**Protein inventory of the human hepatocellular carcinoma cell line HCCLM3 (rows 1–343 of 5836)**

HCCLM3 is a highly metastatic human liver cancer cell line derived from the MHCC97 lineage by repeated selection for lung metastasis in mice. It is widely used as a model of invasive, poorly differentiated hepatocellular carcinoma. Cells grown in standard serum-containing medium were lysed whole, digested with trypsin, split into six peptide fractions and analysed by mass spectrometry, with proteins ranked by the number of spectra matched to them.

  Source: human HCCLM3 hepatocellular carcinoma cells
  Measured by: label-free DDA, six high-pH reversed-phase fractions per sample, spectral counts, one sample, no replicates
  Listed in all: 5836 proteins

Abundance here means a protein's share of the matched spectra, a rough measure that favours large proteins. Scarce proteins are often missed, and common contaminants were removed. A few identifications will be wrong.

rank,symbol,accession,description,abundance (ppm)
1,ACTB,P60709,"Actin, cytoplasmic 1",8600
2,GAPDH,P04406,Glyceraldehyde-3-phosphate dehydrogenase,7500
3,FLNA,P21333,Filamin-A,6100
4,PLEC,Q15149,Plectin,5700
5,PKM,P14618,Pyruvate kinase PKM,5200
6,FLNB,O75369,Filamin-B,4900
7,G6PD,P11413,Glucose-6-phosphate 1-dehydrogenase,4900
8,EEF1A1,P68104,Elongation factor 1-alpha 1,4700
9,HSP90AA1,P07900,Heat shock protein HSP 90-alpha,4400
10,PGK1,P00558,Phosphoglycerate kinase 1,4100
11,TUBB,P07437,Tubulin beta chain,4000
12,MYH9,P35579,Myosin-9,3600
13,HSPA8,P11142,Heat shock cognate 71 kDa protein,3400
14,PRKDC,P78527,DNA-dependent protein kinase catalytic subunit,3300
15,TUBA1C,Q9BQE3,Tubulin alpha-1C chain,3300
16,ACTN4,O43707,Alpha-actinin-4,3100
17,EEF2,P13639,Elongation factor 2,3100
18,SPTBN1,Q01082,"Spectrin beta chain, non-erythrocytic 1",3000
19,DYNC1H1,Q14204,Cytoplasmic dynein 1 heavy chain 1,3000
20,HSPD1,P10809,"60 kDa heat shock protein, mitochondrial",2900
21,AHNAK,Q09666,Neuroblast differentiation-associated protein AHNAK,2700
22,TKT,P29401,Transketolase,2700
23,FASN,P49327,Fatty acid synthase,2700
24,AKR1C1,Q04828,Aldo-keto reductase family 1 member C1,2700
25,ANXA2,P07355,Annexin A2,2600
26,SPTAN1,Q13813,"Spectrin alpha chain, non-erythrocytic 1",2600
27,CLTC,Q00610,Clathrin heavy chain 1,2500
28,EIF4A1,P60842,Eukaryotic initiation factor 4A-I,2400
29,ALDOA,P04075,Fructose-bisphosphate aldolase A,2400
30,NAMPT,P43490,Nicotinamide phosphoribosyltransferase,2400
31,LMNA,P02545,Prelamin-A/C,2400
32,TXNRD1,Q16881,"Thioredoxin reductase 1, cytoplasmic",2200
33,TLN1,Q9Y490,Talin-1,2200
34,ENO1,P06733,Alpha-enolase,2100
35,ALDH1A1,P00352,Aldehyde dehydrogenase 1A1,2100
36,HUWE1,Q7Z6Z7,E3 ubiquitin-protein ligase HUWE1,2000
37,HSP90B1,P14625,Endoplasmin,2000
38,VCP,P55072,Transitional endoplasmic reticulum ATPase,2000
39,AKR1B10,O60218,Aldo-keto reductase family 1 member B10,2000
40,P4HB,P07237,Protein disulfide-isomerase,2000
41,HSPA5,P11021,Endoplasmic reticulum chaperone BiP,2000
42,LDHB,P07195,L-lactate dehydrogenase B chain,1900
43,HSP90AB1,P08238,Heat shock protein HSP 90-beta,1900
44,CES1,P23141,Liver carboxylesterase 1,1800
45,AKR1B1,P15121,Aldo-keto reductase family 1 member B1,1800
46,RNF213,Q63HN8,E3 ubiquitin-protein ligase RNF213,1800
47,PYGB,P11216,"Glycogen phosphorylase, brain form",1800
48,MET,P08581,Hepatocyte growth factor receptor,1800
49,YWHAZ,P63104,14-3-3 protein zeta/delta,1700
50,YWHAE,P62258,14-3-3 protein epsilon,1600
51,MSN,P26038,Moesin,1600
52,LRPPRC,P42704,"Leucine-rich PPR motif-containing protein, mitochondrial",1600
53,HSPA1A,P0DMV8,Heat shock 70 kDa protein 1A,1500
54,LDHA,P00338,L-lactate dehydrogenase A chain,1500
55,MYOF,Q9NZM1,Myoferlin,1500
56,UGDH,O60701,UDP-glucose 6-dehydrogenase,1500
57,ANXA1,P04083,Annexin A1,1500
58,H4C1,P62805,Histone H4,1500
59,PGD,P52209,"6-phosphogluconate dehydrogenase, decarboxylating",1500
60,KRT8,P05787,"Keratin, type II cytoskeletal 8",1400
61,IQGAP1,P46940,Ras GTPase-activating-like protein IQGAP1,1400
62,UBA1,P22314,Ubiquitin-like modifier-activating enzyme 1,1400
63,VCL,P18206,Vinculin,1400
64,ATP2A2,P16615,Sarcoplasmic/endoplasmic reticulum calcium ATPase 2,1400
65,PDIA4,P13667,Protein disulfide-isomerase A4,1300
66,SLC25A5,P05141,ADP/ATP translocase 2,1300
67,PPIA,P62937,Peptidyl-prolyl cis-trans isomerase A,1300
68,GPI,P06744,Glucose-6-phosphate isomerase,1300
69,GCN1,Q92616,Stalled ribosome sensor GCN1,1300
70,TALDO1,P37837,Transaldolase,1300
71,VAT1,Q99536,Synaptic vesicle membrane protein VAT-1 homolog,1200
72,ALDH3A1,P30838,"Aldehyde dehydrogenase, dimeric NADP-preferring",1200
73,TES,Q9UGI8,Testin,1200
74,HNRNPM,P52272,Heterogeneous nuclear ribonucleoprotein M,1200
75,DST,Q03001,Dystonin,1200
76,UBR4,Q5T4S7,E3 ubiquitin-protein ligase UBR4,1200
77,CCT3,P49368,T-complex protein 1 subunit gamma,1200
78,CCT2,P78371,T-complex protein 1 subunit beta,1200
79,GANAB,Q14697,Neutral alpha-glucosidase AB,1100
80,ASPH,Q12797,Aspartyl/asparaginyl beta-hydroxylase,1100
81,FLNC,Q14315,Filamin-C,1100
82,PRDX1,Q06830,Peroxiredoxin-1,1100
83,ARF1,P84077,ADP-ribosylation factor 1,1100
84,EEF1G,P26641,Elongation factor 1-gamma,1100
85,EPRS1,P07814,Bifunctional glutamate/proline--tRNA ligase,1100
86,GFPT1,Q06210,Glutamine--fructose-6-phosphate aminotransferase [isomerizing] 1,1100
87,CFL1,P23528,Cofilin-1,1100
88,NPM1,P06748,Nucleophosmin,1100
89,CALR,P27797,Calreticulin,1100
90,DDX3X,O00571,ATP-dependent RNA helicase DDX3X,1000
91,CAND1,Q86VP6,Cullin-associated NEDD8-dissociated protein 1,1000
92,WDR1,O75083,WD repeat-containing protein 1,1000
93,MAP4,P27816,Microtubule-associated protein 4,1000
94,CAD,P27708,Multifunctional protein CAD,1000
95,IGF2R,P11717,Cation-independent mannose-6-phosphate receptor,1000
96,ILF3,Q12906,Interleukin enhancer-binding factor 3,1000
97,PTGR1,Q14914,Prostaglandin reductase 1,1000
98,XRCC5,P13010,X-ray repair cross-complementing protein 5,1000
99,ACLY,P53396,ATP-citrate synthase,1000
100,HNRNPU,Q00839,Heterogeneous nuclear ribonucleoprotein U,1000
101,DSP,P15924,Desmoplakin,1000
102,MDH2,P40926,"Malate dehydrogenase, mitochondrial",990
103,G3BP1,Q13283,Ras GTPase-activating protein-binding protein 1,990
104,COPA,P53621,Coatomer subunit alpha,990
105,GSR,P00390,"Glutathione reductase, mitochondrial",980
106,HNRNPA1,P09651,Heterogeneous nuclear ribonucleoprotein A1,980
107,XRCC6,P12956,X-ray repair cross-complementing protein 6,980
108,TPR,P12270,Nucleoprotein TPR,980
109,CCT5,P48643,T-complex protein 1 subunit epsilon,970
110,TCP1,P17987,T-complex protein 1 subunit alpha,960
111,PLS3,P13797,Plastin-3,960
112,RPL5,P46777,Large ribosomal subunit protein uL18,960
113,HNRNPA2B1,P22626,Heterogeneous nuclear ribonucleoproteins A2/B1,940
114,ACTR3,P61158,Actin-related protein 3,940
115,CCT7,Q99832,T-complex protein 1 subunit eta,940
116,TPI1,P60174,Triosephosphate isomerase,940
117,SYNCRIP,O60506,Heterogeneous nuclear ribonucleoprotein Q,930
118,CKAP4,Q07065,Cytoskeleton-associated protein 4,920
119,SND1,Q7KZF4,Staphylococcal nuclease domain-containing protein 1,920
120,ATP5F1A,P25705,"ATP synthase F(1) complex subunit alpha, mitochondrial",910
121,PRPF8,Q6P2Q9,Pre-mRNA-processing-splicing factor 8,910
122,GOLGB1,Q14789,Golgin subfamily B member 1,910
123,DHX9,Q08211,ATP-dependent RNA helicase A,910
124,HSPA4,P34932,Heat shock 70 kDa protein 4,910
125,HSPA9,P38646,"Stress-70 protein, mitochondrial",900
126,CCT4,P50991,T-complex protein 1 subunit delta,900
127,ATP1A1,P05023,Sodium/potassium-transporting ATPase subunit alpha-1,890
128,EIF4G1,Q04637,Eukaryotic translation initiation factor 4 gamma 1,890
129,CCT8,P50990,T-complex protein 1 subunit theta,890
130,PDIA3,P30101,Protein disulfide-isomerase A3,890
131,TGM2,P21980,Protein-glutamine gamma-glutamyltransferase 2,880
132,PCBP1,Q15365,Poly(rC)-binding protein 1,880
133,EIF3A,Q14152,Eukaryotic translation initiation factor 3 subunit A,880
134,PSMD2,Q13200,26S proteasome non-ATPase regulatory subunit 2,870
135,AARS1,P49588,"Alanine--tRNA ligase, cytoplasmic",870
136,GDI2,P50395,Rab GDP dissociation inhibitor beta,860
137,CSE1L,P55060,Exportin-2,860
138,HADHA,P40939,"Trifunctional enzyme subunit alpha, mitochondrial",860
139,HDLBP,Q00341,Vigilin,860
140,S100A4,P26447,Protein S100-A4,850
141,ATIC,P31939,Bifunctional purine biosynthesis protein ATIC,850
142,POR,P16435,NADPH--cytochrome P450 reductase,840
143,MYH10,P35580,Myosin-10,840
144,SQSTM1,Q13501,Sequestosome-1,840
145,RACK1,P63244,Small ribosomal subunit protein RACK1,840
146,RPS3A,P61247,Small ribosomal subunit protein eS1,840
147,HSPH1,Q92598,Heat shock protein 105 kDa,840
148,FN1,P02751,Fibronectin,830
149,RANBP2,P49792,E3 SUMO-protein ligase RanBP2,830
150,TUFM,P49411,"Elongation factor Tu, mitochondrial",830
151,EHD1,Q9H4M9,EH domain-containing protein 1,820
152,SNRNP200,O75643,U5 small nuclear ribonucleoprotein 200 kDa helicase,820
153,ANXA5,P08758,Annexin A5,810
154,RPS5,P46782,Small ribosomal subunit protein uS7,810
155,COPB1,P53618,Coatomer subunit beta,810
156,CKAP5,Q14008,Cytoskeleton-associated protein 5,800
157,IARS1,P41252,"Isoleucine--tRNA ligase, cytoplasmic",800
158,HNRNPL,P14866,Heterogeneous nuclear ribonucleoprotein L,800
159,USP9X,Q93008,Ubiquitin carboxyl-terminal hydrolase 9X,800
160,LIMA1,Q9UHB6,LIM domain and actin-binding protein 1,790
161,FKBP4,Q02790,Peptidyl-prolyl cis-trans isomerase FKBP4,790
162,KIF5B,P33176,Kinesin-1 heavy chain,780
163,CLIP1,P30622,CAP-Gly domain-containing linker protein 1,780
164,CCT6A,P40227,T-complex protein 1 subunit zeta,780
165,XPO1,O14980,Exportin-1,780
166,PABPC1,P11940,Polyadenylate-binding protein 1,780
167,CALU,O43852,Calumenin,780
168,ANXA10,Q9UJ72,Annexin A10,780
169,HNRNPK,P61978,Heterogeneous nuclear ribonucleoprotein K,780
170,KTN1,Q86UP2,Kinectin,770
171,RPS2,P15880,Small ribosomal subunit protein uS5,760
172,PSMD1,Q99460,26S proteasome non-ATPase regulatory subunit 1,750
173,CAP1,Q01518,Adenylyl cyclase-associated protein 1,750
174,ATP5F1B,P06576,"ATP synthase F(1) complex subunit beta, mitochondrial",750
175,KPNB1,Q14974,Importin subunit beta-1,750
176,TRIM28,Q13263,Transcription intermediary factor 1-beta,740
177,RRBP1,Q9P2E9,Ribosome-binding protein 1,740
178,PA2G4,Q9UQ80,Proliferation-associated protein 2G4,740
179,NES,P48681,Nestin,740
180,PGAM1,P18669,Phosphoglycerate mutase 1,740
181,COPB2,P35606,Coatomer subunit beta',740
182,RPS27A,P62979,Ubiquitin-ribosomal protein eS31 fusion protein,740
183,TMPO,P42166,"Lamina-associated polypeptide 2, isoform alpha",730
184,TUBA1B,P68363,Tubulin alpha-1B chain,730
185,CAPN2,P17655,Calpain-2 catalytic subunit,730
186,RECQL,P46063,ATP-dependent DNA helicase Q1,730
187,PRDX6,P30041,Peroxiredoxin-6,730
188,ACTN1,P12814,Alpha-actinin-1,730
189,ANXA4,P09525,Annexin A4,730
190,PLOD3,O60568,Multifunctional procollagen lysine hydroxylase and glycosyltransferase LH3,710
191,ITPR3,Q14573,"Inositol 1,4,5-trisphosphate-gated calcium channel ITPR3",710
192,NPEPPS,P55786,Puromycin-sensitive aminopeptidase,710
193,MCM2,P49736,DNA replication licensing factor MCM2,710
194,CTSD,P07339,Cathepsin D,700
195,SF3B3,Q15393,Splicing factor 3B subunit 3,700
196,EIF3B,P55884,Eukaryotic translation initiation factor 3 subunit B,700
197,PFKP,Q01813,"ATP-dependent 6-phosphofructokinase, platelet type",700
198,MVP,Q14764,Major vault protein,700
199,ACSL4,O60488,Long-chain-fatty-acid--CoA ligase 4,690
200,FERMT3,Q86UX7,Fermitin family homolog 3,690
201,IDH1,O75874,Isocitrate dehydrogenase [NADP] cytoplasmic,680
202,NUMA1,Q14980,Nuclear mitotic apparatus protein 1,680
203,RPS3,P23396,Small ribosomal subunit protein uS3,680
204,H2BC11,P06899,Histone H2B type 1-J,680
205,MACF1,Q9UPN3,"Microtubule-actin cross-linking factor 1, isoforms 1/2/3/4/5",680
206,IARS2,Q9NSE4,"Isoleucine--tRNA ligase, mitochondrial",670
207,PTBP1,P26599,Polypyrimidine tract-binding protein 1,670
208,TFRC,P02786,Transferrin receptor protein 1,670
209,RARS1,P54136,"Arginine--tRNA ligase, cytoplasmic",670
210,CHD4,Q14839,Chromodomain-helicase-DNA-binding protein 4,660
211,PC,P11498,"Pyruvate carboxylase, mitochondrial",660
212,NCL,P19338,Nucleolin,660
213,PSMC2,P35998,26S proteasome regulatory subunit 7,660
214,SF3B1,O75533,Splicing factor 3B subunit 1,660
215,STIP1,P31948,Stress-induced-phosphoprotein 1,660
216,NONO,Q15233,Non-POU domain-containing octamer-binding protein,660
217,SFPQ,P23246,"Splicing factor, proline- and glutamine-rich",660
218,SRRM2,Q9UQ35,Serine/arginine repetitive matrix protein 2,660
219,MTHFD1,P11586,"C-1-tetrahydrofolate synthase, cytoplasmic",650
220,DNAJA1,P31689,DnaJ homolog subfamily A member 1,650
221,RPL8,P62917,Large ribosomal subunit protein uL2,650
222,SHMT2,P34897,"Serine hydroxymethyltransferase, mitochondrial",650
223,ADAR,P55265,Double-stranded RNA-specific adenosine deaminase,650
224,DPYSL2,Q16555,Dihydropyrimidinase-related protein 2,650
225,YBX1,P67809,Y-box-binding protein 1,640
226,RTN4,Q9NQC3,Reticulon-4,640
227,RPL3,P39023,Large ribosomal subunit protein uL3,640
228,SPAG9,O60271,C-Jun-amino-terminal kinase-interacting protein 4,640
229,KRT20,P35900,"Keratin, type I cytoskeletal 20",640
230,OGDH,Q02218,2-oxoglutarate dehydrogenase complex component E1,630
231,RAB7A,P51149,Ras-related protein Rab-7a,630
232,HNRNPA3,P51991,Heterogeneous nuclear ribonucleoprotein A3,630
233,EEF1D,P29692,Elongation factor 1-delta,630
234,AHCY,P23526,Adenosylhomocysteinase,630
235,RPSA,P08865,Small ribosomal subunit protein uS2,630
236,PITRM1,Q5JRX3,"Presequence protease, mitochondrial",630
237,IMMT,Q16891,MICOS complex subunit MIC60,630
238,USP14,P54578,Ubiquitin carboxyl-terminal hydrolase 14,630
239,PDCD6IP,Q8WUM4,Programmed cell death 6-interacting protein,630
240,SSB,P05455,Lupus La protein,630
241,ECPAS,Q5VYK3,Proteasome adapter and scaffold protein ECM29,620
242,CAST,P20810,Calpastatin,620
243,EHD2,Q9NZN4,EH domain-containing protein 2,620
244,DLD,P09622,"Dihydrolipoyl dehydrogenase, mitochondrial",620
245,DDX17,Q92841,Probable ATP-dependent RNA helicase DDX17,620
246,NME2,P22392,Nucleoside diphosphate kinase B,620
247,TARS1,P26639,"Threonine--tRNA ligase 1, cytoplasmic",610
248,MCM4,P33991,DNA replication licensing factor MCM4,610
249,CAPG,P40121,Macrophage-capping protein,610
250,GART,P22102,Trifunctional purine biosynthetic protein adenosine-3,610
251,RPL4,P36578,Large ribosomal subunit protein uL4,610
252,DARS1,P14868,"Aspartate--tRNA ligase, cytoplasmic",610
253,USP7,Q93009,Ubiquitin carboxyl-terminal hydrolase 7,610
254,DNM1L,O00429,Dynamin-1-like protein,610
255,UGGT1,Q9NYU2,UDP-glucose:glycoprotein glucosyltransferase 1,600
256,RAB1A,P62820,Ras-related protein Rab-1A,600
257,GSPT1,P15170,Eukaryotic peptide chain release factor GTP-binding subunit ERF3A,600
258,DHX15,O43143,ATP-dependent RNA helicase DHX15,600
259,SEC31A,O94979,Protein transport protein Sec31A,600
260,ALDH2,P05091,"Aldehyde dehydrogenase, mitochondrial",600
261,EIF4G2,P78344,Eukaryotic translation initiation factor 4 gamma 2,600
262,DDB1,Q16531,DNA damage-binding protein 1,600
263,RPL15,P61313,Large ribosomal subunit protein eL15,600
264,SQOR,Q9Y6N5,"Sulfide:quinone oxidoreductase, mitochondrial",600
265,EFTUD2,Q15029,116 kDa U5 small nuclear ribonucleoprotein component,600
266,RPL7A,P62424,Large ribosomal subunit protein eL8,600
267,EIF5A,P63241,Eukaryotic translation initiation factor 5A-1,590
268,SERBP1,Q8NC51,SERPINE1 mRNA-binding protein 1,590
269,AIFM1,O95831,"Apoptosis-inducing factor 1, mitochondrial",590
270,PARP1,P09874,Poly [ADP-ribose] polymerase 1,580
271,DNM2,P50570,Dynamin-2,580
272,EPB41L1,Q9H4G0,Band 4.1-like protein 1,580
273,EPHX1,P07099,Epoxide hydrolase 1,580
274,GLUD1,P00367,"Glutamate dehydrogenase 1, mitochondrial",580
275,TPM4,P67936,Tropomyosin alpha-4 chain,580
276,UBA2,Q9UBT2,SUMO-activating enzyme subunit 2,580
277,IMPDH2,P12268,Inosine-5'-monophosphate dehydrogenase 2,580
278,LARS1,Q9P2J5,"Leucine--tRNA ligase, cytoplasmic",580
279,CBR1,P16152,Carbonyl reductase [NADPH] 1,580
280,ACACA,Q13085,Acetyl-CoA carboxylase 1,580
281,PSMD3,O43242,26S proteasome non-ATPase regulatory subunit 3,570
282,NUP210,Q8TEM1,Nuclear pore membrane glycoprotein 210,570
283,ESYT1,Q9BSJ8,Extended synaptotagmin-1,570
284,CTNND1,O60716,Catenin delta-1,570
285,KRT18,P05783,"Keratin, type I cytoskeletal 18",570
286,HK1,P19367,Hexokinase-1,570
287,EIF5B,O60841,Eukaryotic translation initiation factor 5B,570
288,HYOU1,Q9Y4L1,Hypoxia up-regulated protein 1,570
289,SEPTIN9,Q9UHD8,Septin-9,570
290,HNRNPH1,P31943,Heterogeneous nuclear ribonucleoprotein H,570
291,TOP2A,P11388,DNA topoisomerase 2-alpha,560
292,PRKCSH,P14314,Glucosidase 2 subunit beta,560
293,HNRNPR,O43390,Heterogeneous nuclear ribonucleoprotein R,560
294,MCM6,Q14566,DNA replication licensing factor MCM6,560
295,ETFB,P38117,Electron transfer flavoprotein subunit beta,560
296,VDAC1,P21796,Non-selective voltage-gated ion channel VDAC1,560
297,EML4,Q9HC35,Echinoderm microtubule-associated protein-like 4,560
298,IPO7,O95373,Importin-7,550
299,PSMD11,O00231,26S proteasome non-ATPase regulatory subunit 11,550
300,AGR2,O95994,Anterior gradient protein 2 homolog,550
301,AP2A1,O95782,AP-2 complex subunit alpha-1,550
302,DNAJC13,O75165,DnaJ homolog subfamily C member 13,550
303,CAPZB,P47756,F-actin-capping protein subunit beta,550
304,BCAP31,P51572,B-cell receptor-associated protein 31,550
305,GCLC,P48506,Glutamate--cysteine ligase catalytic subunit,550
306,RPN1,P04843,Dolichyl-diphosphooligosaccharide--protein glycosyltransferase subunit 1,550
307,CTNNA1,P35221,Catenin alpha-1,550
308,CAPN1,P07384,Calpain-1 catalytic subunit,550
309,SERPINH1,P50454,Serpin H1,550
310,ILF2,Q12905,Interleukin enhancer-binding factor 2,540
311,HDGF,P51858,Hepatoma-derived growth factor,540
312,MCM3,P25205,DNA replication licensing factor MCM3,530
313,ACSL3,O95573,Fatty acid CoA ligase Acsl3,530
314,EIF2S3,P41091,Eukaryotic translation initiation factor 2 subunit 3,530
315,VARS1,P26640,Valine--tRNA ligase,530
316,SF3B2,Q13435,Splicing factor 3B subunit 2,530
317,VPS35,Q96QK1,Vacuolar protein sorting-associated protein 35,530
318,COPG1,Q9Y678,Coatomer subunit gamma-1,530
319,PPIB,P23284,Peptidyl-prolyl cis-trans isomerase B,530
320,YARS1,P54577,"Tyrosine--tRNA ligase, cytoplasmic",530
321,HNRNPC,P07910,Heterogeneous nuclear ribonucleoproteins C1/C2,530
322,ABCE1,P61221,ATP-binding cassette sub-family E member 1,520
323,NARS1,O43776,"Asparagine--tRNA ligase, cytoplasmic",520
324,MYBBP1A,Q9BQG0,Myb-binding protein 1A,520
325,ATP2B1,P20020,Plasma membrane calcium-transporting ATPase 1,520
326,LRP1,Q07954,Prolow-density lipoprotein receptor-related protein 1,520
327,UPF1,Q92900,Regulator of nonsense transcripts 1,520
328,H3-3A,P84243,Histone H3.3,510
329,MYO1B,O43795,Unconventional myosin-Ib,510
330,RHOA,P61586,Transforming protein RhoA,510
331,MKI67,P46013,Proliferation marker protein Ki-67,500
332,PSMC1,P62191,26S proteasome regulatory subunit 4,500
333,ARCN1,P48444,Coatomer subunit delta,500
334,TRIM25,Q14258,E3 ubiquitin/ISG15 ligase TRIM25,500
335,RPL10,P27635,Large ribosomal subunit protein uL16,500
336,QARS1,P47897,Glutamine--tRNA ligase,500
337,CAVIN1,Q6NZI2,Caveolae-associated protein 1,500
338,EIF3CL,B5ME19,Eukaryotic translation initiation factor 3 subunit C-like protein,500
339,XRN2,Q9H0D6,5'-3' exoribonuclease 2,500
340,UBA6,A0AVT1,Ubiquitin-like modifier-activating enzyme 6,500
341,ARFGEF1,Q9Y6D6,Brefeldin A-inhibited guanine nucleotide-exchange protein 1,500
342,DDX39A,O00148,ATP-dependent RNA helicase DDX39A,500
343,AP2B1,P63010,AP-2 complex subunit beta,500

Because spectral counts grow with protein length, very large proteins such as plectin, DNA-dependent protein kinase, cytoplasmic dynein heavy chain and HUWE1 rank higher than their molar abundance would suggest. Alongside the expected cytoskeletal, glycolytic and chaperone proteins, the top includes several oxidative-stress and detoxification enzymes (AKR1C1, AKR1B10, TXNRD1, G6PD), a set typical of NRF2-driven expression in liver cancer. Classic mature-hepatocyte plasma proteins are not prominent, while the MET receptor ranks high.